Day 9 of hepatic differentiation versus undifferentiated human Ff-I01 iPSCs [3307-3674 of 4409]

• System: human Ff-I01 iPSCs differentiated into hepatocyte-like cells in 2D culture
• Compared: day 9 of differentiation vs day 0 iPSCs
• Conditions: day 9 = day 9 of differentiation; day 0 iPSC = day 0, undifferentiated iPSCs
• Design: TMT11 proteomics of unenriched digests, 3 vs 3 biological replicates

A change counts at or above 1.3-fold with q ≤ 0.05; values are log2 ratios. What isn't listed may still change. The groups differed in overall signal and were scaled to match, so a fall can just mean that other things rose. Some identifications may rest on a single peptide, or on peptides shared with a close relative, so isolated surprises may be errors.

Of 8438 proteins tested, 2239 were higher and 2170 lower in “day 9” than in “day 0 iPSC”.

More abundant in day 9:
• UBN1, Ubinuclein-1 | +0.8, 3/3 agree
• NOP58, Nucleolar protein 58 | +0.8, 3/3 agree
• PIGU, GPI-anchor transamidase component PIGU | +0.8, 3/3 agree
• BET1L, BET1-like protein | +0.8, 3/3 agree
• HSD17B11, Estradiol 17-beta-dehydrogenase 11 | +0.8, 3/3 agree
• SPTBN2, Spectrin beta chain, non-erythrocytic 2 | +0.8, 3/3 agree
• GOLGA3, Golgin subfamily A member 3 | +0.8, 3/3 agree
• POTEI, POTE ankyrin domain family member I | +0.8, 3/3 agree
• PDHA1, Pyruvate dehydrogenase E1 component subunit alpha, somatic form, mitochondrial | +0.8, 3/3 agree
• DUSP11, RNA/RNP complex-1-interacting phosphatase | +0.8, 3/3 agree
• TRIP10, Cdc42-interacting protein 4 | +0.8, 3/3 agree
• ARHGAP18, Rho GTPase-activating protein 18 | +0.8, 3/3 agree
• INPP5K, Inositol polyphosphate 5-phosphatase K | +0.8, 3/3 agree
• SMOX, Spermine oxidase | +0.8, 3/3 agree
• RAB5B, Ras-related protein Rab-5B | +0.8, 3/3 agree
• PRCP, Lysosomal Pro-X carboxypeptidase | +0.8, 3/3 agree
• TXNDC12, Thioredoxin domain-containing protein 12 | +0.8, 3/3 agree
• FKBP7, Peptidyl-prolyl cis-trans isomerase FKBP7 | +0.8, 3/3 agree
• TMCO3, Transmembrane and coiled-coil domain-containing protein 3 | +0.8, 3/3 agree
• KCTD6, BTB/POZ domain-containing protein KCTD6 | +0.8, 3/3 agree
• ZC3HAV1, Zinc finger CCCH-type antiviral protein 1 | +0.8, 3/3 agree
• HNRNPR, Heterogeneous nuclear ribonucleoprotein R | +0.8, 3/3 agree
• BORCS7, BLOC-1-related complex subunit 7 | +0.8, 3/3 agree
• SRSF3, Serine/arginine-rich splicing factor 3 | +0.8, 3/3 agree
• VCAM1, Vascular cell adhesion protein 1 | +0.8, 3/3 agree
• PLPP6, Polyisoprenoid diphosphate/phosphate phosphohydrolase PLPP6 | +0.8, 3/3 agree
• PHF1, PHD finger protein 1 | +0.8, 3/3 agree
• CLCN6, H(+)/Cl(-) exchange transporter 6 | +0.8, 3/3 agree
• ZDHHC3, Palmitoyltransferase | +0.8, 2/2 agree
• HNRNPH3, Heterogeneous nuclear ribonucleoprotein H3 | +0.8, 3/3 agree
• UPP1, Uridine phosphorylase 1 | +0.8, 3/3 agree
• RCN1, Reticulocalbin-1 | +0.8, 3/3 agree
• C19orf25, UPF0449 protein C19orf25 | +0.8, 3/3 agree
• SYNM, Synemin | +0.8, 3/3 agree
• MRPS12, Small ribosomal subunit protein uS12m | +0.8, 3/3 agree
• SECISBP2L, Selenocysteine insertion sequence-binding protein 2-like | +0.8, 3/3 agree
• KRIT1, Krev interaction trapped protein 1 | +0.8, 3/3 agree
• ZNF446, Zinc finger protein 446 | +0.8, 3/3 agree
• H3F3B, Histone H3 | +0.8, 3/3 agree
• PTPRJ, Receptor-type tyrosine-protein phosphatase eta | +0.8, 3/3 agree
• ROMO1, Reactive oxygen species modulator 1 | +0.8, 3/3 agree
• LRRFIP1, Leucine-rich repeat flightless-interacting protein 1 | +0.8, 3/3 agree
• CEBPA, CCAAT/enhancer-binding protein alpha | +0.7, 3/3 agree
• AES, Amino-terminal enhancer of split | +0.7, 3/3 agree
• MICOS13, MICOS complex subunit MIC13 | +0.7, 3/3 agree
• CSPP1, Centrosome and spindle pole-associated protein 1 | +0.7, 3/3 agree
• RBMS2, RNA-binding motif, single-stranded-interacting protein 2 | +0.7, 3/3 agree
• SELENOF, Selenoprotein F | +0.7, 3/3 agree
• FAM76B, Protein FAM76B | +0.7, 3/3 agree
• RAP2C, Ras-related protein Rap-2c | +0.7, 3/3 agree
• PC, Pyruvate carboxylase, mitochondrial | +0.7, 3/3 agree
• SYNJ2BP, Synaptojanin-2-binding protein | +0.7, 3/3 agree
• NME6, Nucleoside diphosphate kinase | +0.7, 3/3 agree
• ITGB6, Integrin beta | +0.7, 3/3 agree
• RAB18, Ras-related protein Rab-18 | +0.7, 3/3 agree
• SLC2A6, Solute carrier family 2, facilitated glucose transporter member 6 | +0.7, 3/3 agree
• HSPA12A, Heat shock 70 kDa protein 12A | +0.7, 3/3 agree
• CCDC174, Coiled-coil domain-containing protein 174 | +0.7, 3/3 agree
• RAB2A, Ras-related protein Rab-2A | +0.7, 3/3 agree
• DPM1, Dolichol-phosphate mannosyltransferase subunit 1 | +0.7, 3/3 agree
• MTCH1, Mitochondrial carrier homolog 1 | +0.7, 3/3 agree
• CHMP6, Charged multivesicular body protein 6 | +0.7, 3/3 agree
• SETD5, SET domain-containing protein 5 | +0.7, 3/3 agree
• KANK2, KN motif and ankyrin repeat domain-containing protein 2 | +0.7, 3/3 agree
• HTATIP2, Protein HTATIP2 | +0.7, 3/3 agree
• MYEF2, Myelin expression factor 2 | +0.7, 3/3 agree
• SLC31A1, High affinity copper uptake protein 1 | +0.7, 3/3 agree
• CDK8, Cyclin-dependent kinase 8 | +0.7, 3/3 agree
• CHPF, Chondroitin sulfate synthase 2 | +0.7, 3/3 agree
• ITGB1, Integrin beta-1 | +0.7, 3/3 agree
• MPP1, 55 kDa erythrocyte membrane protein | +0.7, 3/3 agree
• CANT1, Soluble calcium-activated nucleotidase 1 | +0.7, 3/3 agree
• CLCN7, H(+)/Cl(-) exchange transporter 7 | +0.7, 3/3 agree
• ZCCHC17, Zinc finger CCHC domain-containing protein 17 | +0.7, 3/3 agree
• FRAS1, Extracellular matrix organizing protein FRAS1 | +0.7, 3/3 agree
• POLB, DNA polymerase beta | +0.7, 3/3 agree
• NFAT5, Nuclear factor of activated T-cells 5 | +0.7, 3/3 agree
• GNAQ, Guanine nucleotide-binding protein G(q) subunit alpha | +0.7, 3/3 agree
• GLT8D1, Glycosyltransferase 8 domain-containing protein 1 | +0.7, 3/3 agree
• C6orf120, UPF0669 protein C6orf120 | +0.7, 3/3 agree
• HMGCL, Hydroxymethylglutaryl-CoA lyase, mitochondrial | +0.7, 3/3 agree
• DLAT, Dihydrolipoyllysine-residue acetyltransferase component of pyruvate dehydrogenase complex, mitochondrial | +0.7, 3/3 agree
• DNAJC5, DnaJ homolog subfamily C member 5 | +0.7, 3/3 agree
• RAB11FIP5, Rab11 family-interacting protein 5 | +0.7, 3/3 agree
• TTYH3, Protein tweety homolog 3 | +0.7, 3/3 agree
• SLC25A22, Mitochondrial glutamate carrier 1 | +0.7, 3/3 agree
• ESYT1, Extended synaptotagmin-1 | +0.7, 3/3 agree
• AHCTF1, Protein ELYS | +0.7, 3/3 agree
• BRPF3, Bromodomain and PHD finger-containing protein 3 | +0.7, 3/3 agree
• CALR, Calreticulin | +0.7, 3/3 agree
• BAP1, Ubiquitin carboxyl-terminal hydrolase BAP1 | +0.7, 3/3 agree
• CCDC71L, Coiled-coil domain-containing protein 71L | +0.7, 3/3 agree
• CORO1C, Coronin-1C | +0.7, 3/3 agree
• SVIP, Small VCP/p97-interacting protein | +0.7, 3/3 agree
• BLOC1S1, Biogenesis of lysosome-related organelles complex 1 subunit 1 | +0.7, 3/3 agree
• RTL8C, Retrotransposon Gag-like protein 8C | +0.7, 3/3 agree
• ALDH3A2, Aldehyde dehydrogenase family 3 member A2 | +0.7, 3/3 agree
• YIPF6, Protein YIPF6 | +0.7, 3/3 agree
• ATP1A1, Sodium/potassium-transporting ATPase subunit alpha-1 | +0.7, 3/3 agree
• PHETA1, Sesquipedalian-1 | +0.7, 3/3 agree
• NCOA6, Nuclear receptor coactivator 6 | +0.7, 3/3 agree
• ADAM17, Disintegrin and metalloproteinase domain-containing protein 17 | +0.7, 3/3 agree
• GNB1, Guanine nucleotide-binding protein G(I)/G(S)/G(T) subunit beta-1 | +0.7, 3/3 agree
• ALG2, Alpha-1,3/1,6-mannosyltransferase ALG2 | +0.7, 3/3 agree
• AFF4, AF4/FMR2 family member 4 | +0.7, 3/3 agree
• KHDRBS3, KH domain-containing, RNA-binding, signal transduction-associated protein 3 | +0.7, 3/3 agree
• NEDD4, E3 ubiquitin-protein ligase NEDD4 | +0.7, 3/3 agree
• BAZ2A, Bromodomain adjacent to zinc finger domain protein 2A | +0.7, 3/3 agree
• PPIB, Peptidyl-prolyl cis-trans isomerase B | +0.7, 3/3 agree
• CYB5B, Cytochrome b5 type B | +0.7, 3/3 agree
• B3GALT6, Beta-1,3-galactosyltransferase 6 | +0.7, 3/3 agree
• TMPO, Lamina-associated polypeptide 2, isoform alpha | +0.7, 3/3 agree
• SEMA4C, Semaphorin-4C | +0.7, 3/3 agree
• COL6A1, Collagen alpha-1(VI) chain | +0.7, 3/3 agree
• DPP4, Dipeptidyl peptidase 4 | +0.7, 3/3 agree
• TOMM40, Mitochondrial import receptor subunit TOM40 homolog | +0.7, 3/3 agree
• JTB, Protein JTB | +0.7, 3/3 agree
• SNRPE, Small nuclear ribonucleoprotein E | +0.7, 3/3 agree
• RANBP6, Ran-binding protein 6 | +0.7, 3/3 agree
• CNIH4, Protein cornichon homolog 4 | +0.7, 3/3 agree
• RIPOR1, Rho family-interacting cell polarization regulator 1 | +0.7, 3/3 agree
• RAB1A, Ras-related protein Rab-1A | +0.7, 3/3 agree
• SCARB1, Scavenger receptor class B member 1 | +0.7, 3/3 agree
• GPAM, Glycerol-3-phosphate acyltransferase 1, mitochondrial | +0.7, 3/3 agree
• FDX2, Ferredoxin-2, mitochondrial | +0.7, 3/3 agree
• SFRP1, Secreted frizzled-related protein 1 | +0.7, 3/3 agree
• FLOT2, Flotillin-2 | +0.7, 3/3 agree
• GATA4, Transcription factor GATA-4 | +0.7, 3/3 agree
• KRR1, KRR1 small subunit processome component homolog | +0.7, 3/3 agree
• SDF2L1, Stromal cell-derived factor 2-like protein 1 | +0.7, 3/3 agree
• SUOX, Sulfite oxidase, mitochondrial | +0.7, 3/3 agree
• POGLUT2, Protein O-glucosyltransferase 2 | +0.7, 3/3 agree
• ADGRA3, Adhesion G protein-coupled receptor A3 | +0.7, 3/3 agree
• PDIA6, Protein disulfide-isomerase A6 | +0.7, 3/3 agree
• KIAA1211, Capping protein inhibiting regulator of actin dynamics | +0.7, 3/3 agree
• HOMEZ, Homeobox and leucine zipper protein Homez | +0.7, 3/3 agree
• SLU7, Pre-mRNA-splicing factor SLU7 | +0.7, 3/3 agree
• ALG6, Dolichyl pyrophosphate Man9GlcNAc2 alpha-1,3-glucosyltransferase | +0.7, 3/3 agree
• ZMAT5, Zinc finger matrin-type protein 5 | +0.7, 3/3 agree
• LRP6, Low-density lipoprotein receptor-related protein 6 | +0.7, 3/3 agree
• POGLUT1, Protein O-glucosyltransferase 1 | +0.7, 3/3 agree
• POLDIP3, Polymerase delta-interacting protein 3 | +0.7, 3/3 agree
• ZNF552, Zinc finger protein 552 | +0.7, 3/3 agree
• MSL2, E3 ubiquitin-protein ligase MSL2 | +0.7, 3/3 agree
• PAPSS1, Bifunctional 3'-phosphoadenosine 5'-phosphosulfate synthase 1 | +0.7, 3/3 agree
• SIN3B, Paired amphipathic helix protein Sin3b | +0.7, 3/3 agree
• CLCN3, H(+)/Cl(-) exchange transporter 3 | +0.7, 3/3 agree
• SEC63, Translocation protein SEC63 homolog | +0.7, 3/3 agree
• CBX1, Chromobox protein homolog 1 | +0.7, 3/3 agree
• KGD4, Alpha-ketoglutarate dehydrogenase component 4 | +0.7, 3/3 agree
• PTRH1, Peptidyl-tRNA hydrolase | +0.7, 3/3 agree
• WFS1, Wolframin | +0.7, 3/3 agree
• USE1, Vesicle transport protein USE1 | +0.7, 3/3 agree
• PLXNB2, Plexin-B2 | +0.7, 3/3 agree
• SUCLA2, Succinyl-CoA ligase | +0.7, 3/3 agree
• KIF1C, Kinesin-like protein KIF1C | +0.7, 3/3 agree
• DAPK3, Death-associated protein kinase 3 | +0.7, 3/3 agree
• CCNDBP1, Cyclin-D1-binding protein 1 | +0.7, 3/3 agree
• MED26, Mediator of RNA polymerase II transcription subunit 26 | +0.7, 3/3 agree
• SNX11, Sorting nexin-11 | +0.7, 3/3 agree
• MUL1, Mitochondrial ubiquitin ligase activator of NFKB 1 | +0.7, 3/3 agree
• C5orf24, UPF0461 protein C5orf24 | +0.7, 3/3 agree
• AKAP5, A-kinase anchor protein 5 | +0.7, 3/3 agree
• SRBD1, S1 RNA-binding domain-containing protein 1 | +0.7, 3/3 agree
• LMTK2, Serine/threonine-protein kinase LMTK2 | +0.7, 3/3 agree
• MLYCD, Malonyl-CoA decarboxylase, mitochondrial | +0.7, 3/3 agree
• PHLDB3, Pleckstrin homology-like domain family B member 3 | +0.7, 3/3 agree
• RBM6, RNA-binding protein 6 | +0.7, 3/3 agree
• PDLIM3, PDZ and LIM domain protein 3 | +0.7, 3/3 agree
• ABITRAM, Protein Abitram | +0.7, 3/3 agree
• ERBIN, Erbin | +0.7, 3/3 agree
• MED13, Mediator of RNA polymerase II transcription subunit 13 | +0.7, 3/3 agree
• IDH3A, Isocitrate dehydrogenase [NAD] subunit alpha, mitochondrial | +0.7, 3/3 agree
• MBNL1, Muscleblind-like protein 1 | +0.7, 3/3 agree
• CIC, Protein capicua homolog | +0.7, 3/3 agree
• ELOA, Elongin-A | +0.7, 3/3 agree
• TOR2A, Torsin-2A | +0.7, 3/3 agree
• MPG, DNA-3-methyladenine glycosylase | +0.7, 3/3 agree
• CAPN5, Calpain-5 | +0.7, 3/3 agree
• SENP2, Sentrin-specific protease 2 | +0.7, 3/3 agree
• TRIP12, E3 ubiquitin-protein ligase TRIP12 | +0.7, 3/3 agree
• EOLA2, Protein EOLA2 | +0.7, 3/3 agree
• FNDC3A, Fibronectin type-III domain-containing protein 3A | +0.7, 3/3 agree
• CCDC127, Coiled-coil domain-containing protein 127 | +0.7, 3/3 agree

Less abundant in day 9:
• RPL7, Large ribosomal subunit protein uL30 | -0.7, 3/3 agree
• HMGB3, High mobility group protein B3 | -0.7, 3/3 agree
• WAPL, Wings apart-like protein homolog | -0.7, 3/3 agree
• ABLIM1, Actin-binding LIM protein 1 | -0.7, 3/3 agree
• TPT1, Translationally-controlled tumor protein | -0.7, 3/3 agree
• UBE2R2, Ubiquitin-conjugating enzyme E2 R2 | -0.7, 3/3 agree
• ENO2, Gamma-enolase | -0.7, 3/3 agree
• OPLAH, 5-oxoprolinase | -0.7, 3/3 agree
• QRICH1, Transcriptional regulator QRICH1 | -0.7, 3/3 agree
• MYD88, Myeloid differentiation primary response protein MyD88 | -0.7, 3/3 agree
• PAAF1, Proteasomal ATPase-associated factor 1 | -0.7, 3/3 agree
• DYNC1H1, Cytoplasmic dynein 1 heavy chain 1 | -0.7, 3/3 agree
• PINX1, PIN2/TERF1-interacting telomerase inhibitor 1 | -0.7, 3/3 agree
• PSMD5, 26S proteasome non-ATPase regulatory subunit 5 | -0.7, 3/3 agree
• TRAPPC2L, Trafficking protein particle complex subunit 2-like protein | -0.7, 3/3 agree
• HEATR5A, HEAT repeat-containing protein 5A | -0.7, 3/3 agree
• EYA3, Protein phosphatase EYA3 | -0.7, 3/3 agree
• CDC37, Hsp90 co-chaperone Cdc37 | -0.7, 3/3 agree
• GSTP1, Glutathione S-transferase P | -0.7, 3/3 agree
• MTAP, S-methyl-5-thioadenosine phosphorylase | -0.7, 3/3 agree
• HERC1, Probable E3 ubiquitin-protein ligase HERC1 | -0.7, 3/3 agree
• USP10, Ubiquitin carboxyl-terminal hydrolase 10 | -0.7, 3/3 agree
• CGNL1, Cingulin-like protein 1 | -0.7, 3/3 agree
• DDX28, Probable ATP-dependent RNA helicase DDX28 | -0.7, 3/3 agree
• PSME3IP1, PSME3-interacting protein | -0.7, 3/3 agree
• SENP8, Sentrin-specific protease 8 | -0.7, 3/3 agree
• ARHGAP12, Rho GTPase-activating protein 12 | -0.7, 3/3 agree
• SERBP1, SERPINE1 mRNA-binding protein 1 | -0.7, 3/3 agree
• SYNRG, Synergin gamma | -0.7, 3/3 agree
• PNKP, Bifunctional polynucleotide phosphatase/kinase | -0.7, 3/3 agree
• NPEPPS, Puromycin-sensitive aminopeptidase | -0.7, 3/3 agree
• NPM1, Nucleophosmin | -0.7, 3/3 agree
• UBA5, Ubiquitin-like modifier-activating enzyme 5 | -0.6, 3/3 agree
• ZNHIT2, Zinc finger HIT domain-containing protein 2 | -0.6, 3/3 agree
• CD2AP, CD2-associated protein | -0.6, 3/3 agree
• EML4, Echinoderm microtubule-associated protein-like 4 | -0.6, 3/3 agree
• CDCA2, Cell division cycle-associated protein 2 | -0.6, 3/3 agree
• SSRP1, FACT complex subunit SSRP1 | -0.6, 3/3 agree
• TRNT1, CCA tRNA nucleotidyltransferase 1, mitochondrial | -0.6, 3/3 agree
• NCK2, Cytoplasmic protein NCK2 | -0.6, 3/3 agree
• RNF126, E3 ubiquitin-protein ligase RNF126 | -0.6, 3/3 agree
• GPHN, Gephyrin | -0.6, 3/3 agree
• SIPA1L1, Signal-induced proliferation-associated 1-like protein 1 | -0.6, 3/3 agree
• ELP3, Elongator complex protein 3 | -0.6, 3/3 agree
• DOCK1, Dedicator of cytokinesis protein 1 | -0.6, 3/3 agree
• CALM2, Calmodulin | -0.6, 3/3 agree
• MZT1, Mitotic-spindle organizing protein 1 | -0.6, 3/3 agree
• IFT74, Intraflagellar transport protein 74 homolog | -0.6, 3/3 agree
• TRAF2, TNF receptor-associated factor 2 | -0.6, 3/3 agree
• OFD1, Oral-facial-digital syndrome 1 protein | -0.6, 3/3 agree
• CCT2, T-complex protein 1 subunit beta | -0.6, 3/3 agree
• PUS7L, Pseudouridylate synthase PUS7L | -0.6, 3/3 agree
• SPDL1, Protein Spindly | -0.6, 3/3 agree
• TRIT1, tRNA dimethylallyltransferase | -0.6, 3/3 agree
• TRAPPC11, Trafficking protein particle complex subunit 11 | -0.6, 3/3 agree
• EDC3, Enhancer of mRNA-decapping protein 3 | -0.6, 3/3 agree
• PPIL1, Peptidyl-prolyl cis-trans isomerase-like 1 | -0.6, 3/3 agree
• ROCK2, Rho-associated protein kinase 2 | -0.6, 3/3 agree
• IFT172, Intraflagellar transport protein 172 homolog | -0.6, 3/3 agree
• METAP2, Methionine aminopeptidase 2 | -0.6, 3/3 agree
• HINT1, Adenosine 5'-monophosphoramidase HINT1 | -0.6, 3/3 agree
• SETX, Probable helicase senataxin | -0.6, 3/3 agree
• PDLIM5, PDZ and LIM domain protein 5 | -0.6, 3/3 agree
• TCP1, T-complex protein 1 subunit alpha | -0.6, 3/3 agree
• RNF25, E3 ubiquitin-protein ligase RNF25 | -0.6, 3/3 agree
• CDC23, Cell division cycle protein 23 homolog | -0.6, 3/3 agree
• CCT5, T-complex protein 1 subunit epsilon | -0.6, 3/3 agree
• FBLIM1, Filamin-binding LIM protein 1 | -0.6, 3/3 agree
• ZFYVE21, Zinc finger FYVE domain-containing protein 21 | -0.6, 3/3 agree
• RNH1, Ribonuclease inhibitor | -0.6, 3/3 agree
• RPS12, Small ribosomal subunit protein eS12 | -0.6, 3/3 agree
• RPL7A, Large ribosomal subunit protein eL8 | -0.6, 3/3 agree
• ORC4, Origin recognition complex subunit 4 | -0.6, 3/3 agree
• MAPK1, Mitogen-activated protein kinase 1 | -0.6, 3/3 agree
• TDRKH, Tudor and KH domain-containing protein | -0.6, 3/3 agree
• MTMR14, Phosphatidylinositol-3,5-bisphosphate 3-phosphatase MTMR14 | -0.6, 3/3 agree
• METTL16, RNA N(6)-adenosine-methyltransferase METTL16 | -0.6, 3/3 agree
• UBXN7, UBX domain-containing protein 7 | -0.6, 3/3 agree
• GSTM2, Glutathione S-transferase Mu 2 | -0.6, 3/3 agree
• MYL6B, Myosin light chain 6B | -0.6, 3/3 agree
• TTL, Tubulin--tyrosine ligase | -0.6, 3/3 agree
• COPS6, COP9 signalosome complex subunit 6 | -0.6, 3/3 agree
• CLASP1, CLIP-associating protein 1 | -0.6, 3/3 agree
• BICD1, Protein bicaudal D homolog 1 | -0.6, 3/3 agree
• NSFL1C, NSFL1 cofactor p47 | -0.6, 3/3 agree
• TRAPPC4, Trafficking protein particle complex subunit 4 | -0.6, 3/3 agree
• CAMSAP1, Calmodulin-regulated spectrin-associated protein 1 | -0.6, 3/3 agree
• FNTA, Protein farnesyltransferase/geranylgeranyltransferase type-1 subunit alpha | -0.6, 3/3 agree
• COA7, Cytochrome c oxidase assembly factor 7 | -0.6, 3/3 agree
• VRK1, Serine/threonine-protein kinase VRK1 | -0.6, 3/3 agree
• MAP7D3, MAP7 domain-containing protein 3 | -0.6, 3/3 agree
• AIP, AH receptor-interacting protein | -0.6, 3/3 agree
• LXN, Latexin | -0.6, 3/3 agree
• MACF1, Microtubule actin crosslinking factor 1 | -0.6, 3/3 agree
• CDK2, Cyclin-dependent kinase 2 | -0.6, 3/3 agree
• MYH14, Myosin-14 | -0.6, 3/3 agree
• STRBP, Spermatid perinuclear RNA-binding protein | -0.6, 3/3 agree
• TRMT5, tRNA (guanine(37)-N(1))-methyltransferase | -0.6, 3/3 agree
• PHLDB1, Pleckstrin homology-like domain family B member 1 | -0.6, 3/3 agree
• RNPEP, Aminopeptidase B | -0.6, 3/3 agree
• CROCC, Rootletin | -0.6, 3/3 agree
• BTF3L4, Transcription factor BTF3 homolog 4 | -0.6, 3/3 agree
• RRM2B, Ribonucleoside-diphosphate reductase subunit M2 B | -0.6, 3/3 agree
• SMAD4, Mothers against decapentaplegic homolog | -0.6, 3/3 agree
• GRIPAP1, GRIP1-associated protein 1 | -0.6, 3/3 agree
• RPLP0, Large ribosomal subunit protein uL10 | -0.6, 3/3 agree
• PSMD2, 26S proteasome non-ATPase regulatory subunit 2 | -0.6, 3/3 agree
• RPS24, 40S ribosomal protein S24 | -0.6, 3/3 agree
• PROSER1, Proline and serine-rich protein 1 | -0.6, 3/3 agree
• SNX17, Sorting nexin-17 | -0.6, 3/3 agree
• GMFB, Glia maturation factor beta | -0.6, 3/3 agree
• PKN1, Serine/threonine-protein kinase N1 | -0.6, 3/3 agree
• NDUFAB1, Acyl carrier protein, mitochondrial | -0.6, 3/3 agree
• SETDB1, Histone-lysine N-methyltransferase SETDB1 | -0.6, 3/3 agree
• UBQLN2, Ubiquilin-2 | -0.6, 3/3 agree
• EIF3D, Eukaryotic translation initiation factor 3 subunit D | -0.6, 3/3 agree
• ANKRD17, Ankyrin repeat domain-containing protein 17 | -0.6, 3/3 agree
• CHMP7, Charged multivesicular body protein 7 | -0.6, 3/3 agree
• CASP2, Caspase-2 | -0.6, 3/3 agree
• AIMP2, Aminoacyl tRNA synthase complex-interacting multifunctional protein 2 | -0.6, 3/3 agree
• PHF23, PHD finger protein 23 | -0.6, 3/3 agree
• VARS2, Valine--tRNA ligase, mitochondrial | -0.6, 3/3 agree
• DNAJB6, DnaJ homolog subfamily B member 6 | -0.6, 3/3 agree
• HDHD2, Haloacid dehalogenase-like hydrolase domain-containing protein 2 | -0.6, 3/3 agree
• PAN3, PAN2-PAN3 deadenylation complex subunit PAN3 | -0.6, 3/3 agree
• GCFC2, Intron Large complex component GCFC2 | -0.6, 3/3 agree
• PDPR, Pyruvate dehydrogenase phosphatase regulatory subunit, mitochondrial | -0.6, 3/3 agree
• CNOT2, CCR4-NOT transcription complex subunit 2 | -0.6, 3/3 agree
• SLC7A6OS, Probable RNA polymerase II nuclear localization protein SLC7A6OS | -0.6, 3/3 agree
• TRIM11, E3 ubiquitin-protein ligase TRIM11 | -0.6, 3/3 agree
• HERC4, Probable E3 ubiquitin-protein ligase HERC4 | -0.6, 3/3 agree
• EEF1B2, Elongation factor 1-beta | -0.6, 3/3 agree
• EIF3L, Eukaryotic translation initiation factor 3 subunit L | -0.6, 3/3 agree
• RAB13, Ras-related protein Rab-13 | -0.6, 3/3 agree
• PITHD1, PITH domain-containing protein 1 | -0.6, 3/3 agree
• UBE2V1, Ubiquitin-conjugating enzyme E2 variant 1 | -0.6, 3/3 agree
• MRPL42, 39S ribosomal protein L42, mitochondrial | -0.6, 3/3 agree
• LRPPRC, Leucine-rich PPR motif-containing protein, mitochondrial | -0.6, 3/3 agree
• VAV2, Guanine nucleotide exchange factor VAV2 | -0.6, 3/3 agree
• POLR3C, DNA-directed RNA polymerase III subunit RPC3 | -0.6, 3/3 agree
• SEC23IP, SEC23-interacting protein | -0.6, 3/3 agree
• EIF3F, Eukaryotic translation initiation factor 3 subunit F | -0.6, 3/3 agree
• TUBGCP5, Gamma-tubulin complex component 5 | -0.6, 3/3 agree
• ST13, Hsc70-interacting protein | -0.6, 3/3 agree
• LOXL2, Lysyl oxidase homolog 2 | -0.6, 3/3 agree
• NOCT, Nocturnin | -0.6, 3/3 agree
• MTMR1, Myotubularin-related protein 1 | -0.6, 3/3 agree
• XRCC5, X-ray repair cross-complementing protein 5 | -0.6, 3/3 agree
• TUBGCP4, Gamma-tubulin complex component 4 | -0.6, 3/3 agree
• HSD17B8, (3R)-3-hydroxyacyl-CoA dehydrogenase | -0.6, 3/3 agree
• ENTR1, Endosome-associated-trafficking regulator 1 | -0.6, 3/3 agree
• TRIM24, Transcription intermediary factor 1-alpha | -0.6, 3/3 agree
• NUP107, Nuclear pore complex protein Nup107 | -0.6, 3/3 agree
• C15orf39, Uncharacterized protein C15orf39 | -0.6, 3/3 agree
• DFFA, DNA fragmentation factor subunit alpha | -0.6, 3/3 agree
• PIK3C3, Phosphatidylinositol 3-kinase catalytic subunit type 3 | -0.6, 3/3 agree
• UEVLD, Ubiquitin-conjugating enzyme E2 variant 3 | -0.6, 3/3 agree
• DDAH1, N(G),N(G)-dimethylarginine dimethylaminohydrolase 1 | -0.6, 3/3 agree
• RPS6KA3, Ribosomal protein S6 kinase alpha-3 | -0.6, 3/3 agree
• TBCB, Tubulin-folding cofactor B | -0.6, 3/3 agree
• MSN, Moesin | -0.6, 3/3 agree
• PIP4K2B, Phosphatidylinositol 5-phosphate 4-kinase type-2 beta | -0.6, 3/3 agree
• PSMC3, 26S proteasome regulatory subunit 6A | -0.6, 3/3 agree
• WDR1, WD repeat-containing protein 1 | -0.6, 3/3 agree
• RPS3, Small ribosomal subunit protein uS3 | -0.6, 3/3 agree
• AP1G1, AP-1 complex subunit gamma-1 | -0.6, 3/3 agree
• UBXN1, UBX domain-containing protein 1 | -0.6, 3/3 agree
• TAB1, TGF-beta-activated kinase 1 and MAP3K7-binding protein 1 | -0.6, 3/3 agree
• DCP2, m7GpppN-mRNA hydrolase | -0.6, 3/3 agree
• UBE2I, SUMO-conjugating enzyme UBC9 | -0.6, 3/3 agree
• RPL19, Ribosomal protein L19 | -0.6, 3/3 agree
• LCMT1, Leucine carboxyl methyltransferase 1 | -0.6, 3/3 agree
• MGST1, Microsomal glutathione S-transferase 1 | -0.6, 3/3 agree
• RPIA, Ribose-5-phosphate isomerase | -0.6, 3/3 agree
• RPUSD2, Pseudouridylate synthase RPUSD2 | -0.6, 3/3 agree
• STK24, Serine/threonine-protein kinase 24 | -0.6, 3/3 agree
• GNPDA2, Glucosamine-6-phosphate deaminase 2 | -0.6, 3/3 agree
• KARS1, Lysine--tRNA ligase | -0.6, 3/3 agree
• MYO9B, Unconventional myosin-IXb | -0.6, 3/3 agree
• PALLD, Palladin | -0.6, 3/3 agree
• HOMER1, Homer protein homolog 1 | -0.6, 3/3 agree
• TTC38, Tetratricopeptide repeat protein 38 | -0.6, 3/3 agree
• DOP1B, Protein DOP1B | -0.6, 3/3 agree
• CXorf38, Uncharacterized protein CXorf38 | -0.6, 3/3 agree